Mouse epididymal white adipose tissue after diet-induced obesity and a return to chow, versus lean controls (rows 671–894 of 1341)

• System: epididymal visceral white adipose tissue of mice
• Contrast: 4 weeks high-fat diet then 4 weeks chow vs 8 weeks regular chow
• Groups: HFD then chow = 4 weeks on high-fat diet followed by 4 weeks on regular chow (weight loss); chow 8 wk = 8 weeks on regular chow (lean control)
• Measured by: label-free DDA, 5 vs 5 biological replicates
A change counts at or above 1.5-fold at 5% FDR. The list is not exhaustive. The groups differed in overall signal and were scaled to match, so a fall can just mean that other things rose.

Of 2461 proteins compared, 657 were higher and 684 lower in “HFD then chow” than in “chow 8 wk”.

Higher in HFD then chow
Gene	Protein id	Protein	Fold
Nup93	Q8BJ71	Nuclear pore complex protein Nup93	2.7×
Smarca5	Q91ZW3	SWI/SNF-related matrix-associated actin-dependent regulator of chromatin subfamily A member 5	2.7×
Atp6v1h	Q8BVE3	V-type proton ATPase subunit H	2.7×
Metap2	O08663	Methionine aminopeptidase 2	2.7×
Ilvbl	Q8BU33	2-hydroxyacyl-CoA lyase 2	2.7×
Srsf2	Q62093	Serine/arginine-rich splicing factor 2	2.7×
Ifitm3	Q9CQW9	Interferon-induced transmembrane protein 3	2.7×
Igkc	P01837	Immunoglobulin kappa constant	2.7×
Eml3	Q8VC03	Echinoderm microtubule-associated protein-like 3	2.7×
Rcc2	Q8BK67	Protein RCC2	2.7×
Selenof	Q9ERR7	Selenoprotein F	2.7×
Gclc	P97494	Glutamate--cysteine ligase catalytic subunit	2.7×
Hsph1	Q61699	Heat shock protein 105 kDa	2.7×
Tmod1	P49813	Tropomodulin-1	2.7×
Nucb2	P81117	Nucleobindin-2	2.7×
Naa15	Q80UM3	N-alpha-acetyltransferase 15, NatA auxiliary subunit	2.7×
Rbm39	Q8VH51	RNA-binding protein 39	2.7×
Ap3d1	O54774	AP-3 complex subunit delta-1	2.7×
Ubqln2	Q9QZM0	Ubiquilin-2	2.7×
Pdxdc1	Q99K01	Pyridoxal-dependent decarboxylase domain-containing protein 1	2.6×
Anxa4	P97429	Annexin A4	2.6×
Rab9a	Q9R0M6	Ras-related protein Rab-9A	2.6×
Stk10	O55098	Serine/threonine-protein kinase 10	2.6×
Macf1	Q9QXZ0	Microtubule-actin cross-linking factor 1, isoforms 1/2/3/4	2.6×
Snx4	Q91YJ2	Sorting nexin-4	2.6×
Sf3b2	Q3UJB0	Splicing factor 3B subunit 2	2.6×
Col14a1	Q80X19	Collagen alpha-1(XIV) chain	2.6×
Kif19	Q99PT9	Kinesin-like protein KIF19	2.6×
Ddx46	Q569Z5	Probable ATP-dependent RNA helicase DDX46	2.6×
Pltp	P55065	Phospholipid transfer protein	2.6×
Ugdh	O70475	UDP-glucose 6-dehydrogenase	2.6×
Arl8a/Arl8b	Q8VEH3	ADP-ribosylation factor-like protein 8A	2.6×
Mff	Q6PCP5	Mitochondrial fission factor	2.6×
Tor1aip2	Q8BYU6	Torsin-1A-interacting protein 2	2.6×
Gls	D3Z7P3	Glutaminase kidney isoform, mitochondrial	2.5×
Stx7	O70439	Syntaxin-7	2.5×
Gba1	P17439	Lysosomal acid glucosylceramidase	2.5×
Atp6v1g1	Q9CR51	V-type proton ATPase subunit G 1	2.5×
Fnbp1	Q80TY0	Formin-binding protein 1	2.5×
Rbbp4	Q60972	Histone-binding protein RBBP4	2.5×
Lima1	Q9ERG0	LIM domain and actin-binding protein 1	2.5×
Prune1	Q8BIW1	Exopolyphosphatase PRUNE1	2.5×
Naga	Q9QWR8	Alpha-N-acetylgalactosaminidase	2.5×
Scamp1	Q8K021	Secretory carrier-associated membrane protein 1	2.5×
Scrib	Q80U72	Protein scribble homolog	2.5×
Paf1	Q8K2T8	RNA polymerase II-associated factor 1 homolog	2.5×
Dnajb11	Q99KV1	DnaJ homolog subfamily B member 11	2.5×
Actr2	P61161	Actin-related protein 2	2.5×
Khdrbs1	Q60749	KH domain-containing, RNA-binding, signal transduction-associated protein 1	2.5×
Tsg101	Q61187	Tumor susceptibility gene 101 protein	2.4×
Dhx15	O35286	ATP-dependent RNA helicase DHX15	2.4×
Coro1c	Q9WUM4	Coronin-1C	2.4×
Pitpna	P53810	Phosphatidylinositol transfer protein alpha isoform	2.4×
Actc1/Acta1	P68033	Actin, alpha cardiac muscle 1	2.4×
Flna	Q8BTM8	Filamin-A	2.4×
Prkacb	P68181	cAMP-dependent protein kinase catalytic subunit beta	2.4×
Psmd3	P14685	26S proteasome non-ATPase regulatory subunit 3	2.4×
Tagln2	Q9WVA4	Transgelin-2	2.4×
Mvp	Q9EQK5	Major vault protein	2.4×
Ranbp3	Q9CT10	Ran-binding protein 3	2.4×
Acsl4	Q9QUJ7	Long-chain-fatty-acid--CoA ligase 4	2.4×
Rps17	P63276	Small ribosomal subunit protein eS17	2.4×
P3h3	Q8CG70	Prolyl 3-hydroxylase 3	2.4×
Erp44	Q9D1Q6	Endoplasmic reticulum resident protein 44	2.4×
Hnrnpl	Q8R081	Heterogeneous nuclear ribonucleoprotein L	2.4×
Txn	P10639	Thioredoxin	2.4×
Snx1	Q9WV80	Sorting nexin-1	2.4×
Pgm2	Q7TSV4	Phosphopentomutase	2.4×
Nup214	Q80U93	Nuclear pore complex protein Nup214	2.4×
Cars1	Q9ER72	Cysteine--tRNA ligase, cytoplasmic	2.4×
H1-5	P43276	Histone H1.5	2.4×
Diaph1	O08808	Protein diaphanous homolog 1	2.3×
Ddrgk1	Q80WW9	DDRGK domain-containing protein 1	2.3×
Wdfy1	E9Q4P1	WD repeat and FYVE domain-containing protein 1	2.3×
Rab8b	P61028	Ras-related protein Rab-8B	2.3×
Map1s	Q8C052	Microtubule-associated protein 1S	2.3×
Vamp8	O70404	Vesicle-associated membrane protein 8	2.3×
Api5	O35841	Apoptosis inhibitor 5	2.3×
C1qc	Q02105	Complement C1q subcomponent subunit C	2.3×
Sgpl1	Q8R0X7	Sphingosine-1-phosphate lyase 1	2.3×
Pfdn6	Q03958	Prefoldin subunit 6	2.3×
Golga5	Q9QYE6	Golgin subfamily A member 5	2.3×
Gsr	P47791	Glutathione reductase, mitochondrial	2.3×
Atp2b1	G5E829	Plasma membrane calcium-transporting ATPase 1	2.3×
Gss	P51855	Glutathione synthetase	2.3×
Itgb5	O70309	Integrin beta-5	2.3×
Tubb6	Q922F4	Tubulin beta-6 chain	2.3×
Sfxn3	Q91V61	Sideroflexin-3	2.3×
Actb	P60710	Actin, cytoplasmic 1	2.3×
Fkbp4	P30416	Peptidyl-prolyl cis-trans isomerase FKBP4	2.2×
Hnrnpu	Q8VEK3	Heterogeneous nuclear ribonucleoprotein U	2.2×
Arpc5	Q9CPW4	Actin-related protein 2/3 complex subunit 5	2.2×
Lamp2	P17047	Lysosome-associated membrane glycoprotein 2	2.2×
Copz1	P61924	Coatomer subunit zeta-1	2.2×
Rps6	P62754	Small ribosomal subunit protein eS6	2.2×
Arpc4	P59999	Actin-related protein 2/3 complex subunit 4	2.2×
Osbpl11	Q8CI95	Oxysterol-binding protein-related protein 11	2.2×
Arfgap1	Q9EPJ9	ADP-ribosylation factor GTPase-activating protein 1	2.2×
Mtpn	P62774	Myotrophin	2.2×
Rbm14	Q8C2Q3	RNA-binding protein 14	2.2×
Wdfy4	E9Q2M9	WD repeat- and FYVE domain-containing protein 4	2.2×
Plec	Q9QXS1	Plectin	2.2×
Sf3a1	Q8K4Z5	Splicing factor 3A subunit 1	2.2×
Emd	O08579	Emerin	2.2×
Isyna1	Q9JHU9	Inositol-3-phosphate synthase 1	2.2×
Loxl1	P97873	Lysyl oxidase homolog 1	2.2×
Fcho2	Q3UQN2	F-BAR domain only protein 2	2.2×
Necap2	Q9D1J1	Adaptin ear-binding coat-associated protein 2	2.2×
Gatd1	Q8BFQ8	Glutamine amidotransferase-like class 1 domain-containing protein 1	2.2×
Rpl27	P61358	Large ribosomal subunit protein eL27	2.2×
Tpp1	O89023	Tripeptidyl-peptidase 1	2.2×
Atp6v1f	Q9D1K2	V-type proton ATPase subunit F	2.2×

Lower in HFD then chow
Gene	Accession	Name	Fold
Coasy	Q9DBL7	Bifunctional coenzyme A synthase	2.9×
Cat	P24270	Catalase	2.9×
Bpnt1	Q9Z0S1	3'(2'),5'-bisphosphate nucleotidase 1	2.8×
Gna11	P21278	Guanine nucleotide-binding protein subunit alpha-11	2.8×
Tacc1	Q6Y685	Transforming acidic coiled-coil-containing protein 1	2.8×
Serpina3n	Q91WP6	Serine protease inhibitor A3N	2.8×
Sncg	Q9Z0F7	Gamma-synuclein	2.8×
Dgat1	Q9Z2A7	Diacylglycerol O-acyltransferase 1	2.8×
Btnl9	Q8BJE2	Butyrophilin-like protein 9	2.8×
Nipsnap2	O55126	Protein NipSnap homolog 2	2.8×
Slc25a4	P48962	ADP/ATP translocase 1	2.8×
Bcam	Q9R069	Basal cell adhesion molecule	2.8×
Prdx6	O08709	Peroxiredoxin-6	2.8×
Eml4	Q3UMY5	Echinoderm microtubule-associated protein-like 4	2.8×
Ube2h	P62257	Ubiquitin-conjugating enzyme E2 H	2.8×
Atl3	Q91YH5	Atlastin-3	2.8×
Rtn3	Q9ES97	Reticulon-3	2.8×
Pon2	Q62086	Serum paraoxonase/arylesterase 2	2.8×
Sigmar1	O55242	Sigma non-opioid intracellular receptor 1	2.8×
Tmem135	Q9CYV5	Transmembrane protein 135	2.8×
Mup17	B5X0G2	Major urinary protein 17	2.8×
Cryzl2	Q3UNZ8	Quinone oxidoreductase-like protein 2	2.7×
Fam162a	Q9D6U8	Protein FAM162A	2.7×
Ilk	O55222	Scaffold protein ILK	2.7×
Serpina10	Q8R121	Protein Z-dependent protease inhibitor	2.7×
Crat	P47934	Carnitine O-acetyltransferase	2.7×
Me1	P06801	NADP-dependent malic enzyme	2.7×
Acsf3	Q3URE1	Malonate--CoA ligase ACSF3, mitochondrial	2.7×
Fabp4	P04117	Fatty acid-binding protein, adipocyte	2.7×
Ndufa10	Q99LC3	NADH dehydrogenase [ubiquinone] 1 alpha subcomplex subunit 10, mitochondrial	2.7×
Scp2	P32020	Sterol carrier protein 2	2.7×
Derl1	Q99J56	Derlin-1	2.7×
Kng1	O08677	Kininogen-1	2.7×
Scd1	P13516	Acyl-CoA desaturase 1	2.7×
Sptan1	P16546	Spectrin alpha chain, non-erythrocytic 1	2.7×
Egfr	Q01279	Epidermal growth factor receptor	2.7×
Rfk	Q8CFV9	Riboflavin kinase	2.7×
Hspg2	Q05793	Basement membrane-specific heparan sulfate proteoglycan core protein	2.7×
Myadm	O35682	Myeloid-associated differentiation marker	2.7×
Dpep1	P31428	Dipeptidase 1	2.7×
Pzp	Q61838	Pregnancy zone protein	2.7×
Bcl2l13	P59017	Bcl-2-like protein 13	2.7×
Mxra8	Q9DBV4	Matrix remodeling-associated protein 8	2.6×
Nid2	O88322	Nidogen-2	2.6×
Cyp4b1	Q64462	Cytochrome P450 4B1	2.6×
Apoc1	P34928	Apolipoprotein C-I	2.6×
Oxct1	Q9D0K2	Succinyl-CoA:3-ketoacid coenzyme A transferase 1, mitochondrial	2.6×
Parva	Q9EPC1	Alpha-parvin	2.6×
Pgm2l1	Q8CAA7	Glucose 1,6-bisphosphate synthase	2.6×
Flad1	Q8R123	FAD synthase	2.6×
Lactb2	Q99KR3	Endoribonuclease LACTB2	2.6×
Gbp2	Q9Z0E6	Guanylate-binding protein 2	2.6×
Cox7a2l	Q61387	Cytochrome c oxidase subunit 7A2-like, mitochondrial	2.6×
Sar1a	P36536	Small COPII coat GTPase SAR1A	2.6×
Atp2b4	Q6Q477	Plasma membrane calcium-transporting ATPase 4	2.6×
Relch	Q148V7	RAB11-binding protein RELCH	2.6×
Nubpl	Q9CWD8	Iron-sulfur cluster transfer protein NUBPL	2.6×
Ptgr2	Q8VDQ1	Prostaglandin reductase 2	2.6×
Skic8	Q9ERF3	Superkiller complex protein 8	2.6×
Asph	Q8BSY0	Aspartyl/asparaginyl beta-hydroxylase	2.6×
Ppa1	Q9D819	Inorganic pyrophosphatase	2.6×
Inhca	Q9DBD0	Inhibitor of carbonic anhydrase	2.6×
Ak3	Q9WTP7	GTP:AMP phosphotransferase AK3, mitochondrial	2.5×
Pfkl	P12382	ATP-dependent 6-phosphofructokinase, liver type	2.5×
Rnf14	Q9JI90	E3 ubiquitin-protein ligase RNF14	2.5×
Pex5	O09012	Peroxisomal targeting signal 1 receptor	2.5×
Serpina1d	Q00897	Alpha-1-antitrypsin 1-4	2.5×
Ndufa5	Q9CPP6	NADH dehydrogenase [ubiquinone] 1 alpha subcomplex subunit 5	2.5×
C9	P06683	Complement component C9	2.5×
Ppa2	Q91VM9	Inorganic pyrophosphatase 2, mitochondrial	2.5×
Gatd3	Q9D172	Glutamine amidotransferase-like class 1 domain-containing protein 3, mitochondrial	2.5×
Plg	P20918	Plasminogen	2.5×
H2-D1/H2-K1/H2-Q7	P14426	H-2 class I histocompatibility antigen, D-K alpha chain	2.5×
Ndufa9	Q9DC69	NADH dehydrogenase [ubiquinone] 1 alpha subcomplex subunit 9, mitochondrial	2.5×
Ndufb9	Q9CQJ8	NADH dehydrogenase [ubiquinone] 1 beta subcomplex subunit 9	2.5×
Idh3a	Q9D6R2	Isocitrate dehydrogenase [NAD] subunit alpha, mitochondrial	2.5×
Ltc4s	Q60860	Leukotriene C4 synthase	2.5×
Cyria	Q8BHZ0	CYFIP-related Rac1 interactor A	2.5×
Esam	Q925F2	Endothelial cell-selective adhesion molecule	2.5×
Nit2	Q9JHW2	Omega-amidase NIT2	2.5×
Gnaq	P21279	Guanine nucleotide-binding protein G(q) subunit alpha	2.4×
Ano10	Q8BH79	Anoctamin-10	2.4×
Epb41l2	O70318	Band 4.1-like protein 2	2.4×
Hsdl2	Q2TPA8	Hydroxysteroid dehydrogenase-like protein 2	2.4×
Etfdh	Q921G7	Electron transfer flavoprotein-ubiquinone oxidoreductase, mitochondrial	2.4×
Hba	P01942	Hemoglobin subunit alpha	2.4×
P01878	P01878	Ig alpha chain C region	2.4×
Flot2	Q60634	Flotillin-2	2.4×
Sptbn1	Q62261	Spectrin beta chain, non-erythrocytic 1	2.4×
Gnas	P63094	Guanine nucleotide-binding protein G(s) subunit alpha isoforms short	2.4×
Aifm1	Q9Z0X1	Apoptosis-inducing factor 1, mitochondrial	2.4×
Tom1l2	Q5SRX1	TOM1-like protein 2	2.4×
Alad	P10518	Delta-aminolevulinic acid dehydratase	2.4×
Bsg	P18572	Basigin	2.4×
Idh3g	P70404	Isocitrate dehydrogenase [NAD] subunit gamma 1, mitochondrial	2.4×
Bckdhb	Q6P3A8	2-oxoisovalerate dehydrogenase subunit beta, mitochondrial	2.4×
Eci2	Q9WUR2	Enoyl-CoA delta isomerase 2	2.4×
Plgrkt	Q9D3P8	Plasminogen receptor (KT)	2.4×
Mpo	P11247	Myeloperoxidase	2.4×
Cpn2	Q9DBB9	Carboxypeptidase N subunit 2	2.4×
Tns1	E9Q0S6	Tensin-1	2.4×
Lamb1	P02469	Laminin subunit beta-1	2.4×
Rsu1	Q01730	Ras suppressor protein 1	2.4×
Mmgt1	Q8K273	ER membrane protein complex subunit 5	2.4×
Clpp	O88696	ATP-dependent Clp protease proteolytic subunit, mitochondrial	2.4×
Cd36	Q08857	Platelet glycoprotein 4	2.4×
Naxe	Q8K4Z3	NAD(P)H-hydrate epimerase	2.3×
Ash1l	Q99MY8	Histone-lysine N-methyltransferase ASH1L	2.3×
Nras/Hras/Kras	P08556	GTPase NRas	2.3×
Serpinb1a	Q9D154	Leukocyte elastase inhibitor A	2.3×
Hsd17b11	Q9EQ06	Estradiol 17-beta-dehydrogenase 11	2.3×
Acat1	Q8QZT1	Acetyl-CoA acetyltransferase, mitochondrial	2.3×